# Homo sapiens TATA box-binding protein-like 1 (TBPL1)

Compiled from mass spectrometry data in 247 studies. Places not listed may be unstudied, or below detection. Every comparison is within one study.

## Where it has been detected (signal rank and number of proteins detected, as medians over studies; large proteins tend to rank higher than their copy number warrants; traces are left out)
- iPSC-derived dopaminergic neurons | no. 1000 of 8800 (1 study)
- OVCAR-8 cells | no. 1200 of 6000 (1 study)
- prostate cancer cells | no. 1700 of 9600 (1 study)
- imBMEP-A cells | no. 1000 of 3500 (1 study)
- hematopoietic stem cells | no. 1300 of 3500 (1 study)
- cardiac organoids | no. 1800 of 6600 (1 study)
- COR-L24 cells | no. 2100 of 8500 (1 study)
- HEK293 Flp-In cells | no. 2200 of 8400 (1 study)
- cortical plate | no. 1400 of 2600 (1 study)
- IMR-90 cells | no. 2400 of 7500 (1 study)
- NLF cells | no. 1700 of 3600 (1 study)
- WaGa cells (Homo sapiens with Merkel cell polyomavirus) | no. 1900 of 4200 (1 study)
- umbilical vein endothelial cells | no. 2300 of 6500 (1 study)
- MEG-01 cells | no. 2600 of 7300 (2 studies, 2000 to 3200)
- Flp-In 293 cells | no. 2700 of 7700 (1 study)
- dentate gyrus | no. 2200 of 4900 (1 study)
- iPSC-derived neurons | no. 2700 of 6800 (6 studies, 860 to 3500)
- NCI-H660 cells | no. 3200 of 9500 (1 study)
- PeTa cells | no. 2000 of 3700 (1 study)
- HCT-15 cells | no. 2500 of 5400 (1 study)
- HMC3 cells | no. 3100 of 8200 (1 study)
- induced neurons | no. 3100 of 7600 (3 studies, 2200 to 3300)
- ventricular zone | no. 1800 of 2600 (1 study)
- MelJuSo cells | no. 2900 of 6700 (1 study)
- iPSC-derived endothelial cells | no. 3000 of 6700 (1 study)
- 143B cells | no. 2500 of 4500 (1 study)
- ChiPS4 cells | no. 2300 of 3900 (1 study)
- A2780 cells | no. 3200 of 7600 (2 studies, 2100 to 4300)
- neural stem cells | no. 3400 of 8400 (2 studies, 3200 to 3700)
- KM12 cells | no. 3100 of 6700 (1 study)
- HMEC-1 cells | no. 2200 of 3300 (1 study)
- MKL-1 cells (Homo sapiens with Merkel cell polyomavirus) | no. 2400 of 3900 (1 study)
- iPSC-derived neural cells | no. 3500 of 8300 (1 study)
- PSN1 cells | no. 3600 of 8900 (1 study)
- 2-cell embryo | no. 3000 of 6100 (1 study)
- LP-1 cells | no. 3500 of 8100 (1 study)
- induced pluripotent stem cells | no. 3500 of 7800 (11 studies, middle half 2600 to 3600)
- K562 cells | no. 3200 of 6500 (14 studies, middle half 2600 to 3600)
- iPSC-derived cardiomyocytes | no. 3600 of 8600 (2 studies, 2500 to 4800)
- SK-BR-3 cells | no. 2900 of 5600 (1 study)
- 22Rv1 cells | no. 3300 of 6700 (3 studies, 2200 to 3900)
- lymphoma cell lines | no. 3800 of 9100 (1 study)
- T cells | no. 2700 of 4400 (1 study)
- SaOS-2 cells | no. 3400 of 7000 (1 study)
- OPM-2 cells | no. 3700 of 8100 (1 study)
- embryoid bodies | no. 4100 of 9500 (1 study)
- neural progenitor cells | no. 3600 of 7500 (2 studies, 3600 to 3700)
- MDA-MB-231-LM2 cells | no. 3100 of 5600 (1 study)
- SH-SY5Y cells | no. 3700 of 7500 (11 studies, middle half 2300 to 4200)
- iPSC-derived neuronal cells | no. 3700 of 7600 (1 study)
- SK-N-BE(2) cells (Homo sapiens with Human alphaherpesvirus 3) | no. 3200 of 5600 (1 study)
- KYSE-270 cells | no. 3900 of 8300 (1 study)
- pluripotent stem cells | no. 3200 of 5600 (1 study)
- colon cancer cells | no. 3400 of 6100 (1 study)
- mobilized peripheral blood CD34+ cells | no. 4000 of 8300 (1 study)
- BE(2)-C cells | no. 3800 of 7400 (1 study)
- LNCaP cells | no. 3600 of 6600 (3 studies, 2900 to 3800)
- HEK293T cells | no. 3700 of 7100 (15 studies, middle half 2700 to 4200)
- SK-N-BE(2) cells | no. 3600 of 6600 (2 studies)
- SK-MEL-2 cells | no. 3600 of 6600 (1 study)
- H9 embryonic stem cells | no. 3100 of 4600 (1 study)
- TIG-3 cells | no. 3700 of 6700 (1 study)
- H460 cells | no. 3700 of 6500 (1 study)
- Jurkat cells | no. 3900 of 7100 (6 studies, 3200 to 4400)
- hTERT RPE-1 cells | no. 4100 of 7800 (2 studies, 3300 to 4800)
- SK-MEL-147 cells | no. 4100 of 8000 (1 study)
- TT cells | no. 4200 of 8100 (1 study)
- patient-derived tumoroids | no. 3800 of 6600 (1 study)
- QBI-293 cells | no. 3900 of 7000 (1 study)
- brain | no. 3700 of 6300 (1 study)
- skin organoid epidermis | no. 3900 of 7100 (1 study)
- HCT116 cells | no. 4200 of 7900 (6 studies, 2800 to 5900)
- HEK293 cells | no. 4000 of 7200 (18 studies, middle half 3100 to 4600)
- SU.86.86 cells | no. 4200 of 7900 (1 study)
- SW620 cells | no. 3900 of 6700 (2 studies, 3100 to 4600)
- HAP1 cells | no. 4300 of 8100 (4 studies, 3500 to 6200)
- melanoma cells | no. 4100 of 7400 (1 study)
- Ramos cells | no. 3900 of 6600 (3 studies, 2400 to 4200)
- U2OS cells | no. 4000 of 7000 (6 studies, 2700 to 5800)
- T-REx-293 cells | no. 4500 of 8900 (1 study)
- PANC-1 cells | no. 4400 of 8500 (2 studies, 3300 to 5600)
- HUVEC | no. 4400 of 8500 (3 studies, 3500 to 5200)
- pancreatic cancer cells | no. 4100 of 7000 (2 studies, 2900 to 5200)
- embryonic stem cells | no. 4400 of 8100 (4 studies, 2700 to 4800)
- NCI-H2030 cells | no. 3600 of 5600 (2 studies, 3300 to 3900)
- AC16 cells | no. 4000 of 6500 (2 studies, 3900 to 4000)
- BLM cells | no. 4300 of 7700 (1 study)
- A431 cells | no. 4400 of 7900 (1 study)
- MDA-MB-231 cells | no. 4600 of 8500 (6 studies, 2600 to 6300)
- LS174T cells | no. 3800 of 6000 (1 study)
- A549 cells (Homo sapiens with Influenza B virus) | no. 3600 of 5300 (1 study)
- Flp-In T-REx 293 cells | no. 4500 of 8300 (1 study)
- BT-474 cells | no. 3900 of 6100 (3 studies, 2600 to 6300)
- RKO cells | no. 3800 of 5900 (1 study)
- Merkel cell carcinoma xenograft tumor (Homo sapiens with Mus musculus) | no. 5200 of 11000 (1 study)
- trophectoderm-like cells | no. 4600 of 8600 (1 study)
- cortical organoids | no. 3900 of 6100 (1 study)
- LGG275 astrocytoma cells | no. 3700 of 5300 (1 study)
- LNCaP AI cells | no. 4100 of 6700 (1 study)
- H1299 cells | no. 4400 of 7500 (2 studies, 4400 to 4500)
- cerebral organoids | no. 4300 of 7200 (2 studies, 4200 to 4500)
- microglia | no. 4400 of 7200 (1 study)
- SUM159PT cells | no. 3800 of 5600 (1 study)
- DLD-1 cells | no. 4900 of 8900 (3 studies, 3700 to 5700)
- A673 cells | no. 4100 of 6300 (1 study)
- A549 cells (Homo sapiens with Influenza A virus) | no. 4400 of 7300 (2 studies, 3300 to 5500)
- HepG2 cells | no. 4700 of 8200 (5 studies, 3800 to 5600)
- MOLT-4 cells | no. 4100 of 6100 (1 study)
- NCI-H1568 cells | no. 4400 of 7200 (1 study)
- leukemic stem/progenitor cells | no. 4600 of 7800 (1 study)
- MDA-MB-468 cells | no. 4900 of 8800 (2 studies, 4400 to 5500)
- dermal fibroblasts | no. 4500 of 7200 (2 studies, 4000 to 4900)
- PC-3 cells | no. 4800 of 8300 (2 studies, 4400 to 5200)
- LPS141 cells | no. 4300 of 6600 (1 study)
- HT-1080 cells | no. 4800 of 8200 (3 studies, 2200 to 5000)
- AML cells | no. 4400 of 6600 (1 study)
- A375 cells | no. 4200 of 6200 (5 studies, 3200 to 5100)
- liver sinusoidal endothelial cells | no. 4500 of 6800 (1 study)
- iPSC-derived macrophages | no. 5200 of 9100 (1 study)
- fibroblasts (Homo sapiens with Human betaherpesvirus 5) | no. 4500 of 6900 (1 study)
- MM.1S cells | no. 4600 of 7000 (3 studies, 3400 to 5100)
- MIA PaCa-2 cells | no. 4800 of 7700 (2 studies, 4200 to 5500)
- MCF10A cells | no. 4800 of 7500 (2 studies, 3600 to 6000)
- HMy2.C1R cells | no. 4900 of 7700 (1 study)
- A549 cells | no. 5000 of 8100 (6 studies, 3700 to 6100)
- medulloblastoma | no. 4900 of 7700 (2 studies, 4600 to 5200)
- HT-29 cells | no. 5200 of 8600 (2 studies, 4600 to 5800)
- OECM-1 cells | no. 4600 of 6700 (1 study)
- NCI-H1975 cells | no. 5100 of 7900 (1 study)
- NALM-6 cells | no. 5200 of 8100 (1 study)
- glioblastoma cells | no. 4900 of 7200 (3 studies, 2200 to 5100)
- MCF7 cells | no. 5000 of 7700 (2 studies, 4800 to 5200)
- aortic endothelial cells | no. 5300 of 8600 (1 study)
- mesenchymal stem cells | no. 5000 of 7500 (1 study)
- WM239A cells | no. 4900 of 7200 (1 study)
- mesangial cells | no. 4800 of 6800 (1 study)
- medulloblastoma tumor | no. 5300 of 8300 (1 study)
- cardiac endothelial cells | no. 5400 of 8400 (1 study)
- OV81.2 cells | no. 5000 of 7200 (1 study)
- H441 cells | no. 5200 of 7600 (1 study)
- Huh7 cells | no. 5700 of 9000 (2 studies, 5000 to 6300)
- SW1463 cells | no. 5600 of 8600 (1 study)
- brain endothelial cells | no. 5600 of 8500 (1 study)
- cultured cancer cells | no. 5600 of 8300 (1 study)
- lentoid bodies | no. 5700 of 8700 (1 study)
- liver endothelial cells | no. 5700 of 8400 (1 study)
- LS180 cells | no. 6600 of 11000 (1 study)
- foreskin fibroblasts | no. 6200 of 9000 (1 study)
- 1321N1 cells | no. 6900 of 11000 (1 study)
- SK-MEL-28 cells | no. 7400 of 11000 (1 study)

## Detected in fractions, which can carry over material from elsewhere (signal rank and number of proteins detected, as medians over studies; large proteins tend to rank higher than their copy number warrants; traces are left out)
- IMR-90 cells, soluble fraction | no. 1800 of 7100 (1 study)

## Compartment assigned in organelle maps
- cytosol | U2OS cells, HEK293 cells
- cytosol, including cytoskeleton | HCC827 cells, NCI-H322 cells
- nucleus | NCI-H1568 cells, NCI-H2009 cells

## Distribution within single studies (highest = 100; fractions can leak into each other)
- HCC1954 cells 100, SK-BR-3 cells 90, HCC70 cells 88, BT-549 cells 80, down to HCC1569 cells 50
- HCC1143 cells 100, CAL-51 cells 96, BT-20 cells 95, HCC38 cells 82, down to SUM149PT cells 51
- COR-L24 cells 100, KYSE-270 cells 29, SU.86.86 cells 28, TT cells 28
- HLF cells 100, HLE cells 98, PH5CH hepatocytes 75, HepG2 cells 69, down to Huh7 cells 32
- K562 cells 100, NCI-H2030 cells 84, SK-MEL-2 cells 77, SK-MEL-147 cells 75, down to NCI-H1975 cells 45
- HLF cells 100, HLE cells 98, PH5CH cells 75, PH5CM-LTb1 cells 75, down to Huh7 cells 32
- fractions of neural stem cells: cytosol 100, whole 92, nucleus 19
- MOLM-16 cells 100, K562 cells 65, NOMO-1 cells 21

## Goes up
- 22Rv1 prostate cancer cells vs benign RWPE-1 cells, both in MEM, in human 22Rv1 prostate cancer cells vs human RWPE-1 benign prostate epithelial cells: 1.6× (n=3)
- 1% O2 vs 20% O2 for 7 days, in primary human coronary artery endothelial cells cultured for 7 days: 2.1× (n=5)
- cortical organoids (IDMA medium) vs undifferentiated iPSCs, in 10-week cortical organoids differentiated from human induced pluripotent stem cells vs human induced pluripotent stem cells (UCLiOO017-A-1 line): 1.7× (n=3)
- cortical organoids (BrainPhys medium) vs undifferentiated iPSCs, in 10-week cortical organoids differentiated from human induced pluripotent stem cells vs human induced pluripotent stem cells (UCLiOO017-A-1 line): 3.7× (n=3)
- 14 days of differentiation (PBS) vs undifferentiated, in human neural stem cells differentiated in culture for 14 days vs human neural stem cells in culture: 1.7× (n=3)
- embryoid bodies vs iPSCs, in embryoid bodies differentiated from human hi12 iPSCs vs human hi12 induced pluripotent stem cells: 1.9× (n=3)
- 5 µM FRB44 vs untreated, in patient-derived GNS166 glioma stem cells cultured as adherent neural stem cell cultures: 1.7× (n=4)
- 5 µM FRB56 vs untreated, in patient-derived GNS166 glioma stem cells cultured as adherent neural stem cell cultures: 1.5× (n=4)
- doxycycline-induced SPG7 E409Q vs uninduced (DMSO), in human HEK cells with inducible His-tagged SPG7: 1.6× (n=5)
- miR-34a vs negative control siRNA, in human HEK293T cells: 1.3× (n=5)
- abasic-modified miR-34a vs negative control siRNA, in human HEK293T cells: 1.3× (n=5)
- 14 days on 2D polystyrene vs day 0, in CD34-positive hematopoietic stem cells from mobilized peripheral blood of healthy donors, expanded in vitro: 2.4× (n=4)
- 14 days on 3D PDMS scaffolds vs day 0, in CD34-positive hematopoietic stem cells from mobilized peripheral blood of healthy donors, expanded in vitro: 2.4× (n=4)
- day 2 vs day 0 of neuronal differentiation, in H9 human embryonic stem cells differentiating into induced neurons by NGN2 induction: 1.7× (n=2)
- day 4 vs day 0 of neuronal differentiation, in H9 human embryonic stem cells differentiating into induced neurons by NGN2 induction: 1.8× (n=2)
- day 6 vs day 0 of neuronal differentiation, in H9 human embryonic stem cells differentiating into induced neurons by NGN2 induction: 1.8× (n=2)
- day 8 vs day 0 of neuronal differentiation, in H9 human embryonic stem cells differentiating into induced neurons by NGN2 induction: 1.5× (n=2); this study has 2 more such comparisons
- day 7 of neuronal induction vs undifferentiated iPSCs, in human iPSC-derived cells carrying doxycycline-inducible NGN2, cultured feeder-free: 2.6× (n=3)
- day 14 of neuronal induction vs undifferentiated iPSCs, in human iPSC-derived cells carrying doxycycline-inducible NGN2, cultured feeder-free: 2.8× (n=3)
- iPSC 201B7 vs parental dermal fibroblasts, in human induced pluripotent stem cells 201B7 vs human dermal fibroblasts HDF1388 in culture: 2.2× (n=3)
- day 3 of neuronal differentiation vs undifferentiated iPSCs, in human KOLF2.1J iPSCs differentiated into neurons in culture: 2.4× (n=5)
- day 1 vs day 0 of doxycycline-induced NGN3 differentiation, in human NGN3-inducible iPSC-derived neurons (NGN3m line) differentiated in culture: 1.7× (n=3)
- day 3 vs day 0 of doxycycline-induced NGN3 differentiation, in human NGN3-inducible iPSC-derived neurons (NGN3m line) differentiated in culture: 2.8× (n=3)
- chronic BRAF-inhibitor resistant vs parental, both DMSO-treated, in human K029A melanoma cells: 1.7× (n=3)
- imatinib-resistant ImR vs parental K562, both drug-free, in human K562 chronic myeloid leukemia cells and their imatinib-resistant derivative ImR: 1.4× (n=4)
- squamous cell carcinoma vs adenocarcinoma, in early-stage non-small cell lung cancer tumours: 1.3× (n=32)
- large cell neuroendocrine carcinoma vs adenocarcinoma, in early-stage non-small cell lung cancer tumours: 2× (n=10)
- 5 uM brequinar (7 days) vs DMSO, in human PaTu-8902 pancreatic cancer cells: 2.2× (n=3)
- 10 µM TBBPA vs DMSO (8 days), in in vitro differentiated human SGBS adipocytes: 2.2× (n=4)
- 10 µM TCBPA vs DMSO (8 days), in in vitro differentiated human SGBS adipocytes: 1.8× (n=4)

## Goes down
- gemcitabine (20 nM, 24 h) vs untreated, in human A375 melanoma cells: 1.6× (n=3)
- vemurafenib (24 h) vs untreated, in human A375 melanoma cells: 1.7× (n=3)
- osteogenic induction for 14 days vs growth medium (day 0), control shRNA cells, in human ASC/TERT1 adipose-derived mesenchymal stem cells carrying a control shRNA vector: 1.9× (n=3)
- 90 days of differentiation vs undifferentiated stem cells, in human neocortex-derived neuroepithelial stem cell cultures: 2.2× (n=3)
- 120 days of differentiation vs undifferentiated stem cells, in human neocortex-derived neuroepithelial stem cell cultures: 2.5× (n=2)
- day 7 vs day 0 of differentiation, in human imBMEP-A immortalized bone marrow erythroid progenitor cells: 1.9× (n=8)
- replicative senescent vs proliferative, both ATP-supplemented, in NP-40-insoluble fraction of human IMR90 lung fibroblasts: 1.6× (n=4)
- induced hepatocytes vs iPSCs, both control, in induced hepatocytes differentiated from human iPSCs in culture vs human induced pluripotent stem cells: quantified only in iPSC control (n=5)
- day 60 vs day 5 of maturation, wild type, in human iPSC-derived cardiomyocytes: 2.2× (n=3)
- day 17 of differentiation vs day 0, in human induced pluripotent stem cells differentiated into keratinocytes in culture: 2.2× (n=5)
- day 5 vs day 3 of doxycycline-induced NGN3 differentiation, in human NGN3-inducible iPSC-derived neurons (NGN3m line) differentiated in culture: 2× (n=3)
- day 7 of differentiation vs day 0 iPSCs, in human Ff-I01 iPSCs differentiated into hepatocyte-like cells in 2D culture: 1.5× (n=3)
- day 11 of differentiation vs day 0 iPSCs, in human Ff-I01 iPSCs differentiated into hepatocyte-like cells in 2D culture: 2.2× (n=3)
- day 13 of differentiation vs day 0 iPSCs, in human Ff-I01 iPSCs differentiated into hepatocyte-like cells in 2D culture: 3.7× (n=3)
- day 17 of differentiation vs day 0 iPSCs, in human Ff-I01 iPSCs differentiated into hepatocyte-like cells in 2D culture: 11× (n=2)
- day 21 of differentiation vs day 0 iPSCs, in human Ff-I01 iPSCs differentiated into hepatocyte-like cells in 2D culture: 6.1× (n=3)
- cisplatin-resistant vs cisplatin-sensitive, in human MDA-MB-231 triple-negative breast cancer cells: 1.6× (n=3)
- palbociclib (7 days) vs DMSO, in serum-containing medium, in human MDA-MB-231 breast cancer cells: 1.6× (n=2)
- palbociclib (7 days) vs DMSO, serum-free medium for the last 24 h, in human MDA-MB-231 breast cancer cells: 1.5× (n=3)
- HPV8 E7 expression vs empty vector, in human N/TERT keratinocytes grown on fibronectin-coated dishes for 96 h: quantified only in Empty vector (n=6)
- day 59 duct-like organoids vs day 13 pancreatic progenitors, in pancreatic cells differentiated in vitro from human embryonic stem cell line HUES8: 1.6× (n=3)
- 5 uM brequinar (24 h) vs DMSO, in human PaTu-8988T pancreatic cancer cells: 1.3× (n=3)
- doxycycline-induced EWSR1-FLI1 knockdown vs untreated, in human RD-ES Ewing sarcoma cells with doxycycline-inducible EWSR1-FLI1 shRNA: 1.6× (n=3)
- day 8 vs day 0 of neuronal induction, 2D culture, in human ReNcell neural stem cells differentiated into neurons: 1.5× (n=2)
- day 18 vs day 0 of neuronal induction, 2D culture, in human ReNcell neural stem cells differentiated into neurons: 1.5× (n=2)
- temozolomide for 6 days vs untreated, in human U251 glioblastoma cells under continuous temozolomide treatment: 2.2× (n=5)

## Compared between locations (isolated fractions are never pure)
- nucleus vs cytosol, resting cells, in Homo sapiens CD4+ T cells: 3.5× lower (n=3)
- membrane/organelle fraction vs cytosol, resting cells, in Homo sapiens CD4+ T cells: 2.1× lower (n=3)
- foreskin fibroblasts vs H9 embryonic stem cells, in Homo sapiens: 1.8× lower (n=3)
- foreskin fibroblasts vs HS980 embryonic stem cells, in Homo sapiens: 1.6× lower (n=3)
- HUVECs vs iPSCs, in Homo sapiens: 2.3× lower (n=3)
- CD44-negative GLAST-negative oligodendrocyte-like cells vs CD44-positive GLAST-positive astrocyte-like cells, in sorted cells of the IDH1-mutant astrocytoma-derived line LGG275 after growth factor withdrawal: 2.9× higher (n=3)
- nucleus vs whole cell input, in human neural stem cells: 4.2× lower (n=4)
- nucleus vs cytosol, in human neural stem cells: 4.9× lower (n=4)